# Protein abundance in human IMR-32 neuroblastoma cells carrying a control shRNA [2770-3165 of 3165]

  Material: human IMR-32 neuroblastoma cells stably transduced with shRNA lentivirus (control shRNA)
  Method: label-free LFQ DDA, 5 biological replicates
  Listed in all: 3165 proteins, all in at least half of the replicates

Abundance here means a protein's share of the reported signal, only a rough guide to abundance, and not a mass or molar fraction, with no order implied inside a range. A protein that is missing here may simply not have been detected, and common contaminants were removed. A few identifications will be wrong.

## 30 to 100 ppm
gene_name	protein_id	name
AKR7A2	O43488	Aflatoxin B1 aldehyde reductase member 2
ALK	Q9UM73	ALK tyrosine kinase receptor
ANKRD40	Q6AI12	Ankyrin repeat domain-containing protein 40
AP2A1	O95782	AP-2 complex subunit alpha-1
APRT	P07741	Adenine phosphoribosyltransferase
BCL2	P10415	Apoptosis regulator Bcl-2
BCL7A/BCL7B	Q4VC05	B-cell CLL/lymphoma 7 protein family member A
BRCC3	P46736	Lys-63-specific deubiquitinase BRCC36
C5orf22	Q49AR2	UPF0489 protein C5orf22
CCNB1	P14635	G2/mitotic-specific cyclin-B1
CKAP2	Q8WWK9	Cytoskeleton-associated protein 2
CPPED1	Q9BRF8	Serine/threonine-protein phosphatase CPPED1
DDX20	Q9UHI6	Probable ATP-dependent RNA helicase DDX20
DLGAP4	Q9Y2H0	Disks large-associated protein 4
DMXL2	Q8TDJ6	DmX-like protein 2
ECHDC1	Q9NTX5	Ethylmalonyl-CoA decarboxylase
EPN1	Q9Y6I3	Epsin-1
EVL	Q9UI08	Ena/VASP-like protein
EXOSC8	Q96B26	Exosome complex component RRP43
GBE1	Q04446	1,4-alpha-glucan-branching enzyme
HMBS	P08397	Porphobilinogen deaminase
HS2ST1	Q7LGA3	Heparan sulfate 2-O-sulfotransferase 1
IFT27	Q9BW83	Intraflagellar transport protein 27 homolog
MAIP1	Q8WWC4	m-AAA protease-interacting protein 1, mitochondrial
MAP1S	Q66K74	Microtubule-associated protein 1S
MAPK3	P27361	Mitogen-activated protein kinase 3
MAPRE3	Q9UPY8	Microtubule-associated protein RP/EB family member 3
MBD3	O95983	Methyl-CpG-binding domain protein 3
MICAL1	Q8TDZ2	[F-actin]-monooxygenase MICAL1
MPC2	O95563	Mitochondrial pyruvate carrier 2
MRPL32	Q9BYC8	Large ribosomal subunit protein bL32m
NGDN	Q8NEJ9	Neuroguidin
NME3	Q13232	Nucleoside diphosphate kinase 3
NOB1	Q9ULX3	RNA-binding protein NOB1
NRCAM	Q92823	Neuronal cell adhesion molecule
NRM	Q8IXM6	Nurim
NUCB2	P80303	Nucleobindin-2
NUP107	P57740	Nuclear pore complex protein Nup107
ODR4	Q5SWX8	Protein odr-4 homolog
OSGEP	Q9NPF4	tRNA N6-adenosine threonylcarbamoyltransferase
PCCB	P05166	Propionyl-CoA carboxylase beta chain, mitochondrial
PDLIM4	P50479	PDZ and LIM domain protein 4
PIGS	Q96S52	GPI-anchor transamidase component PIGS
POLR2L	P62875	DNA-directed RNA polymerases I, II, and III subunit RPABC5
PPHLN1	Q8NEY8	Periphilin-1
PRRC2B	Q5JSZ5	Protein PRRC2B
RAB39A	Q14964	Ras-related protein Rab-39A
RHD/RHCE	Q02161	Blood group Rh(D) polypeptide
RIC8A	Q9NPQ8	Chaperone Ric-8A
RPF2	Q9H7B2	Ribosome production factor 2 homolog
SCYL2	Q6P3W7	SCY1-like protein 2
SEC16A	O15027	Protein transport protein Sec16A
SLC6A15	Q9H2J7	Sodium-dependent neutral amino acid transporter B(0)AT2
SNX12	Q9UMY4	Sorting nexin-12
SPINDOC	Q9BUA3	Spindlin interactor and repressor of chromatin-binding protein
SPTBN2	O15020	Spectrin beta chain, non-erythrocytic 2
TBC1D10B	Q4KMP7	TBC1 domain family member 10B
TFB2M	Q9H5Q4	Dimethyladenosine transferase 2, mitochondrial
TIMM8B	Q9Y5J9	Mitochondrial import inner membrane translocase subunit Tim8 B
TNXB	P22105	Tenascin-X
TRAPPC3	O43617	Trafficking protein particle complex subunit 3
TRMT11	Q7Z4G4	tRNA (guanine(10)-N(2))-methyltransferase TRMT11
TXNL4A	P83876	Thioredoxin-like protein 4A
UBE2G1	P62253	Ubiquitin-conjugating enzyme E2 G1
UGP2	Q16851	UTP--glucose-1-phosphate uridylyltransferase
UTP25	Q68CQ4	U3 small nucleolar RNA-associated protein 25 homolog
UTP3	Q9NQZ2	Something about silencing protein 10
VEZF1	Q14119	Vascular endothelial zinc finger 1
WDR70	Q9NW82	WD repeat-containing protein 70
WLS	Q5T9L3	Protein wntless homolog
ZC3HC1	Q86WB0	Zinc finger C3HC-type protein 1

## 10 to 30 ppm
gene	accession	protein
AACS	Q86V21	Acetoacetyl-CoA synthetase
AAMP	Q13685	Angio-associated migratory cell protein
ABCB10	Q9NRK6	ATP-binding cassette sub-family B member 10, mitochondrial
ABCB7	O75027	Iron-sulfur clusters transporter ABCB7, mitochondrial
ABL2	P42684	Tyrosine-protein kinase ABL2
ACO1	P21399	Cytoplasmic aconitate hydratase
ACSL4	O60488	Long-chain-fatty-acid--CoA ligase 4
ADPRS	Q9NX46	ADP-ribosylhydrolase ARH3
AGO2	Q9UKV8	Protein argonaute-2
AGPAT4	Q9NRZ5	1-acyl-sn-glycerol-3-phosphate acyltransferase delta
ANKRD28	O15084	Serine/threonine-protein phosphatase 6 regulatory ankyrin repeat subunit A
ANTXR2	P58335	Anthrax toxin receptor 2
AP1G1	O43747	AP-1 complex subunit gamma-1
APOO	Q9BUR5	MICOS complex subunit MIC26
ARFGAP1	Q8N6T3	ADP-ribosylation factor GTPase-activating protein 1
ARHGAP17	Q68EM7	Rho GTPase-activating protein 17
ARID2	Q68CP9	AT-rich interactive domain-containing protein 2
ATAT1	Q5SQI0	Alpha-tubulin N-acetyltransferase 1
ATE1	F5GXE4	Arginyl-tRNA--protein transferase 1
ATL1	Q8WXF7	Atlastin-1
ATP5IF1	Q9UII2	ATPase inhibitor, mitochondrial
ATP5MF	P56134	ATP synthase F(0) complex subunit f, mitochondrial
ATPAF2	Q8N5M1	ATP synthase mitochondrial F1 complex assembly factor 2
BAG5	Q9UL15	BAG family molecular chaperone regulator 5
BCAP29	Q9UHQ4	B-cell receptor-associated protein 29
BCAT2	O15382	Branched-chain-amino-acid aminotransferase, mitochondrial
BECN2	A8MW95	Beclin-2
BIN1	O00499	Myc box-dependent-interacting protein 1
BOD1	Q96IK1	Biorientation of chromosomes in cell division protein 1
BUD23	O43709	18S rRNA (guanine-N(7))-methyltransferase
C5orf24	Q7Z6I8	UPF0461 protein C5orf24
CARMIL2	Q6F5E8	Capping protein, Arp2/3 and myosin-I linker protein 2
CBX2	Q14781	Chromobox protein homolog 2
CCDC86	Q9H6F5	Coiled-coil domain-containing protein 86
CCDC88A	Q3V6T2	Girdin
CCNT1	O60563	Cyclin-T1
CD200	P41217	OX-2 membrane glycoprotein
CD59	P13987	CD59 glycoprotein
CDKAL1	Q5VV42	Threonylcarbamoyladenosine tRNA methylthiotransferase
CDS2	O95674	Phosphatidate cytidylyltransferase 2
CHMP3	Q9Y3E7	Charged multivesicular body protein 3
CHMP4B	Q9H444	Charged multivesicular body protein 4b
CIAO2A	Q9H5X1	Cytosolic iron-sulfur assembly component 2A
CIZ1	Q9ULV3	Cip1-interacting zinc finger protein
CKS2	P33552	Cyclin-dependent kinases regulatory subunit 2
CLCC1	Q96S66	Chloride channel CLIC-like protein 1
CNOT4	O95628	CCR4-NOT transcription complex subunit 4
CNOT7	Q9UIV1	CCR4-NOT transcription complex subunit 7
CNOT9	Q92600	CCR4-NOT transcription complex subunit 9
CNTN2	Q02246	Contactin-2
CPVL	Q9H3G5	Probable serine carboxypeptidase CPVL
CRYBG2	Q8N1P7	Beta/gamma crystallin domain-containing protein 2
CRYZL1	A6NHJ8	Crystallin zeta like 1
CSRP2	Q16527	Cysteine and glycine-rich protein 2
CTH	P32929	Cystathionine gamma-lyase
CUL4B	Q13620	Cullin-4B
CUL5	Q93034	Cullin-5
DAGLB	Q8NCG7	Diacylglycerol lipase-beta
DDC	P20711	Aromatic-L-amino-acid decarboxylase
DDX51	Q8N8A6	ATP-dependent RNA helicase DDX51
DERA	Q9Y315	Deoxyribose-phosphate aldolase
DFFA	O00273	DNA fragmentation factor subunit alpha
DHRS7	Q9Y394	Dehydrogenase/reductase SDR family member 7
DNAAF5	Q86Y56	Dynein axonemal assembly factor 5
DNAJA3	Q96EY1	DnaJ homolog subfamily A member 3, mitochondrial
DNAJC10	Q8IXB1	DnaJ homolog subfamily C member 10
DNAJC6	O75061	Auxilin
DRG2	P55039	Developmentally-regulated GTP-binding protein 2
DUS3L	Q96G46	tRNA-dihydrouridine(47) synthase [NAD(P)(+)]-like
ECI1	P42126	Enoyl-CoA delta isomerase 1, mitochondrial
EEPD1	Q7L9B9	Endonuclease/exonuclease/phosphatase family domain-containing protein 1
EGFR	P00533	Epidermal growth factor receptor
EIF1AD	Q8N9N8	Probable RNA-binding protein EIF1AD
EIF4E2	O60573	Eukaryotic translation initiation factor 4E type 2
EIPR1	Q53HC9	EARP and GARP complex-interacting protein 1
EPHX1	P07099	Epoxide hydrolase 1
EXOC4	Q96A65	Exocyst complex component 4
FANCI	Q9NVI1	Fanconi anemia group I protein
FAR1	Q8WVX9	Fatty acyl-CoA reductase 1
FARP1	Q9Y4F1	FERM, ARHGEF and pleckstrin domain-containing protein 1
FBLN1	B1AHL2	Fibulin-1
FHL2	Q14192	Four and a half LIM domains protein 2
FIBP	O43427	Acidic fibroblast growth factor intracellular-binding protein
FKBP15	Q5T1M5	FK506-binding protein 15
FLVCR1	Q9Y5Y0	Choline/ethanolamine transporter FLVCR1
GIPC1	O14908	PDZ domain-containing protein GIPC1
GLIPR2	Q9H4G4	Golgi-associated plant pathogenesis-related protein 1
GMPPB	Q9Y5P6	Mannose-1-phosphate guanylyltransferase catalytic subunit beta
GMPR2	Q9P2T1	GMP reductase 2
GNAI1	P63096	Guanine nucleotide-binding protein G(i) subunit alpha-1
GNAQ	P50148	Guanine nucleotide-binding protein G(q) subunit alpha
GNE	Q9Y223	Bifunctional UDP-N-acetylglucosamine 2-epimerase/N-acetylmannosamine kinase
GNG2	P59768	Guanine nucleotide-binding protein G(I)/G(S)/G(O) subunit gamma-2
GOLGA2	Q08379	Golgin subfamily A member 2
GSDME	O60443	Gasdermin-E
GSE1	Q14687	Genetic suppressor element 1
GTF2E1	P29083	General transcription factor IIE subunit 1
HAND2	P61296	Heart- and neural crest derivatives-expressed protein 2
HEATR3	Q7Z4Q2	HEAT repeat-containing protein 3
HEXA	P06865	Beta-hexosaminidase subunit alpha
HIRA	P54198	Protein HIRA
HMGN4	O00479	High mobility group nucleosome-binding domain-containing protein 4
HSDL2	Q6YN16	Hydroxysteroid dehydrogenase-like protein 2
IGF2BP2	Q9Y6M1	Insulin-like growth factor 2 mRNA-binding protein 2
INTS7	Q9NVH2	Integrator complex subunit 7
IRF2BP1	Q8IU81	Interferon regulatory factor 2-binding protein 1
ISCU	Q9H1K1	Iron-sulfur cluster assembly enzyme ISCU
ISOC1	Q96CN7	Isochorismatase domain-containing protein 1
IST1	P53990	IST1 homolog
JAM3	Q9BX67	Junctional adhesion molecule C
KLC2	Q9H0B6	Kinesin light chain 2
KLF16	Q9BXK1	Krueppel-like factor 16
KNOP1	Q1ED39	Lysine-rich nucleolar protein 1
KPNA1	P52294	Importin subunit alpha-5
LAMC1	P11047	Laminin subunit gamma-1
LARS2	Q15031	Leucine--tRNA ligase, mitochondrial
LAS1L	Q9Y4W2	Ribosomal biogenesis protein LAS1L
LASP1	Q14847	LIM and SH3 domain protein 1
LCLAT1	Q6UWP7	Lysocardiolipin acyltransferase 1
LGALSL	Q3ZCW2	Galectin-related protein
LGMN	Q99538	Legumain
LPCAT1	Q8NF37	Lysophosphatidylcholine acyltransferase 1
M0QYT0	M0QYT0	RRM domain-containing protein
MALSU1	Q96EH3	Mitochondrial assembly of ribosomal large subunit protein 1
MAN2C1	Q9NTJ4	Alpha-mannosidase 2C1
MARK3	P27448	MAP/microtubule affinity-regulating kinase 3
MBD1	Q9UIS9	Methyl-CpG-binding domain protein 1
MBNL1/MBNL2	Q9NR56	Muscleblind-like protein 1
MCAM	P43121	Cell surface glycoprotein MUC18
MCAT	Q8IVS2	Malonyl-CoA-acyl carrier protein transacylase, mitochondrial
MEMO1	Q9Y316	Protein MEMO1
MEN1	E7EN32	Menin
METTL4	J3KNJ7	Methyltransferase 4, N6-adenosine
MIA2	Q96PC5	Melanoma inhibitory activity protein 2
MRI1	Q9BV20	Methylthioribose-1-phosphate isomerase
MRM3	Q9HC36	rRNA methyltransferase 3, mitochondrial
MRPS10	P82664	Small ribosomal subunit protein uS10m
MRPS16	Q9Y3D3	Small ribosomal subunit protein bS16m
MRPS21	P82921	Small ribosomal subunit protein bS21m
MRPS33	Q9Y291	Small ribosomal subunit protein mS33
MTMR6	Q9Y217	Phosphatidylinositol-3,5-bisphosphate 3-phosphatase MTMR6
MYO1B	O43795	Unconventional myosin-Ib
MYT1	Q01538	Myelin transcription factor 1
NACAD	O15069	NAC-alpha domain-containing protein 1
NACC1	Q96RE7	Nucleus accumbens-associated protein 1
NAF1	Q96HR8	H/ACA ribonucleoprotein complex non-core subunit NAF1
NCDN	Q9UBB6	Neurochondrin
NDUFAF1	Q9Y375	Complex I intermediate-associated protein 30, mitochondrial
NDUFB7	P17568	NADH dehydrogenase [ubiquinone] 1 beta subcomplex subunit 7
NEDD4L	Q96PU5	E3 ubiquitin-protein ligase NEDD4-like
NEK9	Q8TD19	Serine/threonine-protein kinase Nek9
NELFCD	Q8IXH7	Negative elongation factor C/D
NEMF	O60524	Ribosome quality control complex subunit NEMF
NES	P48681	Nestin
NFIA	Q12857	Nuclear factor 1 A-type
NFXL1	Q6ZNB6	NF-X1-type zinc finger protein NFXL1
NIPBL	Q6KC79	Nipped-B-like protein
NOL7	Q9UMY1	U3 small nucleolar RNA-associated protein NOL7
NOP9	Q86U38	Nucleolar protein 9
NRP1	O14786	Neuropilin-1
NT5C	Q8TCD5	5'(3')-deoxyribonucleotidase, cytosolic type
NUDT15	Q9NV35	Nucleotide triphosphate diphosphatase NUDT15
NUP210	Q8TEM1	Nuclear pore membrane glycoprotein 210
OARD1	Q9Y530	ADP-ribose glycohydrolase OARD1
OGFR	Q9NZT2	Opioid growth factor receptor
OR52E8	Q6IFG1	Olfactory receptor 52E8
OXA1L	Q15070	Mitochondrial inner membrane protein OXA1L
PAXBP1	Q9Y5B6	PAX3- and PAX7-binding protein 1
PBX3	P40426	Pre-B-cell leukemia transcription factor 3
PCID2	Q5JVF3	PCI domain-containing protein 2
PCYOX1L	Q8NBM8	Prenylcysteine oxidase 1-like
PDCD10	Q9BUL8	Programmed cell death protein 10
PDCD2	Q16342	Programmed cell death protein 2
PDE4B	Q07343	3',5'-cyclic-AMP phosphodiesterase 4B
PDE6D	O43924	Retinal rod rhodopsin-sensitive cGMP 3',5'-cyclic phosphodiesterase subunit delta
PDRG1	Q9NUG6	p53 and DNA damage-regulated protein 1
PHF14	O94880	PHD finger protein 14
PHF2	O75151	Lysine-specific demethylase PHF2
PHF3	Q92576	PHD finger protein 3
PINX1	Q96BK5	PIN2/TERF1-interacting telomerase inhibitor 1
PIP4K2B	P78356	Phosphatidylinositol 5-phosphate 4-kinase type-2 beta
PITHD1	Q9GZP4	PITH domain-containing protein 1
PITPNC1	Q9UKF7	Cytoplasmic phosphatidylinositol transfer protein 1
PMEL	P40967	Melanocyte protein PMEL
POGK	Q9P215	Pogo transposable element with KRAB domain
POLR1F	Q3B726	DNA-directed RNA polymerase I subunit RPA43
POM121C	A8CG34	Nuclear envelope pore membrane protein POM 121C
PPIP5K2	O43314	Inositol hexakisphosphate and diphosphoinositol-pentakisphosphate kinase 2
PPP1R12C	Q9BZL4	Protein phosphatase 1 regulatory subunit 12C
PPT2	Q9UMR5	Lysosomal thioesterase PPT2
PRP4K	Q13523	Serine/threonine-protein kinase PRP4 homolog
PRPF39	Q86UA1	Pre-mRNA-processing factor 39
PRUNE1	Q86TP1	Exopolyphosphatase PRUNE1
PSMG4	Q5JS54	Proteasome assembly chaperone 4
PTPN12	Q05209	Tyrosine-protein phosphatase non-receptor type 12
QRSL1	Q9H0R6	Glutamyl-tRNA(Gln) amidotransferase subunit A, mitochondrial
QSOX2	Q6ZRP7	Sulfhydryl oxidase 2
RABGAP1	Q9Y3P9	Rab GTPase-activating protein 1
RAD23A	P54725	UV excision repair protein RAD23 homolog A
RAI14	Q9P0K7	Ankycorbin
RB1	P06400	Retinoblastoma-associated protein
RBM19	Q9Y4C8	Probable RNA-binding protein 19
RBM33	Q96EV2	RNA-binding protein 33
RELA	Q04206	Transcription factor p65
REPIN1	Q9BWE0	DNA-binding protein REPIN1
RFX1	P22670	MHC class II regulatory factor RFX1
RHBDD2	Q6NTF9	Rhomboid domain-containing protein 2
RHOG	P84095	Rho-related GTP-binding protein RhoG
RLIG1	Q8N999	RNA ligase 1
RMND5A	Q9H871	E3 ubiquitin-protein transferase RMND5A
RNF214	Q8ND24	RING finger protein 214
RNF25	Q96BH1	E3 ubiquitin-protein ligase RNF25
RRAGC	Q9HB90	Ras-related GTP-binding protein C
RSF1	Q96T23	Remodeling and spacing factor 1
RSU1	Q15404	Ras suppressor protein 1
RTF2	Q9BY42	Replication termination factor 2
RUNX1T1	Q06455	Protein CBFA2T1
RWDD4	Q6NW29	RWD domain-containing protein 4
RXRB	P28702	Retinoic acid receptor RXR-beta
RYR2	Q92736	Ryanodine receptor 2
SAMD1	Q6SPF0	Sterile alpha motif domain-containing protein 1
SAP130	Q9H0E3	Histone deacetylase complex subunit SAP130
SAP30BP	Q9UHR5	SAP30-binding protein
SCAMP4	Q969E2	Secretory carrier-associated membrane protein 4
SCFD2	Q8WU76	Sec1 family domain-containing protein 2
SCG2	P13521	Secretogranin-2
SCG3	Q8WXD2	Secretogranin-3
SCML2	Q9UQR0	Sex comb on midleg-like protein 2
SCN11A	Q9UI33	Sodium channel protein type 11 subunit alpha
SCPEP1	Q9HB40	Retinoid-inducible serine carboxypeptidase
SCRN3	Q0VDG4	Secernin-3
SDF4	Q9BRK5	45 kDa calcium-binding protein
SELENOH	Q8IZQ5	Selenoprotein H
SETMAR	Q53H47	Histone-lysine N-methyltransferase SETMAR
SHD	Q96IW2	SH2 domain-containing adapter protein D
SKIC3	Q6PGP7	Superkiller complex protein 3
SKP2	Q13309	S-phase kinase-associated protein 2
SLC4A1AP	Q9BWU0	Kanadaptin
SMARCA1	P28370	SWI/SNF-related matrix-associated actin-dependent regulator of chromatin subfamily A member 1
SMPD4	A0A7P0T9J6	Sphingomyelin phosphodiesterase 4
SMYD5	Q6GMV2	Protein-lysine N-trimethyltransferase SMYD5
SNAP29	O95721	Synaptosomal-associated protein 29
SNRNP27	Q8WVK2	U4/U6.U5 small nuclear ribonucleoprotein 27 kDa protein
SNX4	O95219	Sorting nexin-4
SP3	Q02447	Transcription factor Sp3
SPNS1	Q9H2V7	Protein spinster homolog 1
SPRYD4	Q8WW59	SPRY domain-containing protein 4
SPTLC1	O15269	Serine palmitoyltransferase 1
STARD7	Q9NQZ5	StAR-related lipid transfer protein 7, mitochondrial
STAT5B	P51692	Signal transducer and activator of transcription 5B
STRN	O43815	Striatin
TAF10	Q12962	Transcription initiation factor TFIID subunit 10
TBC1D15	Q8TC07	TBC1 domain family member 15
TCF4	P15884	Transcription factor 4
THNSL1	Q8IYQ7	Threonine synthase-like 1
THUMPD3	Q9BV44	tRNA (guanine(6)-N(2))-methyltransferase THUMP3
TIMMDC1	Q9NPL8	Complex I assembly factor TIMMDC1, mitochondrial
TKFC	Q3LXA3	Triokinase/FMN cyclase
TLE4	Q04727	Transducin-like enhancer protein 4
TLK2	A0A804HKF1	non-specific serine/threonine protein kinase
TMEFF1	Q8IYR6	Tomoregulin-1
TMEM126A	Q9H061	Transmembrane protein 126A
TMEM41B	Q5BJD5	Transmembrane protein 41B
TMX2	Q9Y320	Thioredoxin-related transmembrane protein 2
TOE1	Q96GM8	Target of EGR1 protein 1
TOP3A	Q13472	DNA topoisomerase 3-alpha
TOR1AIP2	Q8NFQ8	Torsin-1A-interacting protein 2
TOX4	O94842	TOX high mobility group box family member 4
TP53RK	Q96S44	EKC/KEOPS complex subunit TP53RK
TRAFD1	O14545	TRAF-type zinc finger domain-containing protein 1
TRIM26	Q12899	Tripartite motif-containing protein 26
TRMT5	Q32P41	tRNA (guanine(37)-N(1))-methyltransferase
TSPAN6	A0A087WYV6	Tetraspanin-6
TSSC4	Q9Y5U2	U5 small nuclear ribonucleoprotein TSSC4
TTC19	Q6DKK2	Tetratricopeptide repeat protein 19, mitochondrial
TTC9C	Q8N5M4	Tetratricopeptide repeat protein 9C
TTF2	Q9UNY4	Transcription termination factor 2
TUBGCP2	Q9BSJ2	Gamma-tubulin complex component 2
TWF2	Q6IBS0	Twinfilin-2
TXLNG	Q9NUQ3	Gamma-taxilin
TXNDC15	Q96J42	Thioredoxin domain-containing protein 15
TXNDC9	O14530	Thioredoxin domain-containing protein 9
UBE2H	P62256	Ubiquitin-conjugating enzyme E2 H
UBXN4	Q92575	UBX domain-containing protein 4
URI1	O94763	Unconventional prefoldin RPB5 interactor 1
USP19	O94966	Ubiquitin carboxyl-terminal hydrolase 19
USP3	Q9Y6I4	Ubiquitin carboxyl-terminal hydrolase 3
USP47	Q96K76	Ubiquitin carboxyl-terminal hydrolase 47
USP9X	Q93008	Ubiquitin carboxyl-terminal hydrolase 9X
UXT	Q9UBK9	Protein UXT
VANGL2	Q9ULK5	Vang-like protein 2
VASP	P50552	Vasodilator-stimulated phosphoprotein
VIRMA	Q69YN4	Protein virilizer homolog
VPS11	Q9H270	Vacuolar protein sorting-associated protein 11 homolog
VPS37B	Q9H9H4	Vacuolar protein sorting-associated protein 37B
WASF1	Q92558	Actin-binding protein WASF1
WDR4	P57081	tRNA (guanine-N(7)-)-methyltransferase non-catalytic subunit WDR4
WDR46	O15213	WD repeat-containing protein 46
WDR47	O94967	WD repeat-containing protein 47
WRNIP1	Q96S55	ATPase WRNIP1
YIPF5	Q969M3	Protein YIPF5
ZC3H7A	Q8IWR0	Zinc finger CCCH domain-containing protein 7A
ZFPL1	O95159	Zinc finger protein-like 1
ZMIZ1	Q9ULJ6	Zinc finger MIZ domain-containing protein 1
ZNF3	P17036	Zinc finger protein 3
ZNF316	A6NFI3	Zinc finger protein 316
ZNF460	Q14592	Zinc finger protein 460
ZNF48	Q96MX3	Zinc finger protein 48
ZNF579	Q8NAF0	Zinc finger protein 579
ZNF629	Q9UEG4	Zinc finger protein 629
ZNF664	Q8N3J9	Zinc finger protein 664

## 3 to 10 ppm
gene	protein_id	description
BRD1	O95696	Bromodomain-containing protein 1
CEP41	Q9BYV8	Centrosomal protein of 41 kDa
CWC22	Q9HCG8	Pre-mRNA-splicing factor CWC22 homolog
LRRC20	Q8TCA0	Leucine-rich repeat-containing protein 20
MAFK	O60675	Transcription factor MafK
MBLAC2	Q68D91	Acyl-coenzyme A thioesterase MBLAC2
MECP2	P51608	Methyl-CpG-binding protein 2
PIMREG	Q9BSJ6	Protein PIMREG
SLC35B2	Q8TB61	Adenosine 3'-phospho 5'-phosphosulfate transporter 1
TCEAL4	Q96EI5	Transcription elongation factor A protein-like 4
UHRF2	Q96PU4	E3 ubiquitin-protein ligase UHRF2
ZIC2	O95409	Zinc finger protein ZIC 2
ZNF146	Q15072	Zinc finger protein OZF

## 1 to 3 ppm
gene_name	protein_id	protein_name
CNTN1	Q12860	Contactin-1